## Calponin-homology (CH) domain-containing protein (JEQ12_020190), Ovis aries

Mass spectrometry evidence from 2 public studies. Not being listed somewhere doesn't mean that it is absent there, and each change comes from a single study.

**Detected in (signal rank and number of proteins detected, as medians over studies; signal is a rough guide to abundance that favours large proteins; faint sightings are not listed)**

  liver — #340 of 4800 (1 study)

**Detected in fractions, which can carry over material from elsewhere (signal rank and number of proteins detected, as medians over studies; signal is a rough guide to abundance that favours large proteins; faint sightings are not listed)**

  amniotic epithelial cells, culture medium — #51 of 2400 (1 study)
  amniotic epithelial cells, microvesicle-depleted culture medium — #73 of 2100 (1 study)